Streptomyces coelicolor ptsH Phosphocarrier protein HPr [O50515]

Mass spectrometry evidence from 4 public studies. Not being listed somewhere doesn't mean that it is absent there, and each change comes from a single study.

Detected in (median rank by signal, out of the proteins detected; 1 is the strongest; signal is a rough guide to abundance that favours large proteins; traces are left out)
cultured cells: rank 710 of 1900 (4 studies, 130 to 1100)

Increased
Streptomyces coelicolor colonies grown on SFM agar | strain 2H1A vs wild type | 1.5x (n=3)
Streptomyces coelicolor colonies grown on SFM agar | strain 8H1B vs wild type | 1.8x (n=3)
Streptomyces coelicolor colonies grown on SFM agar | strain 9H1B vs wild type | 2.1x (n=3)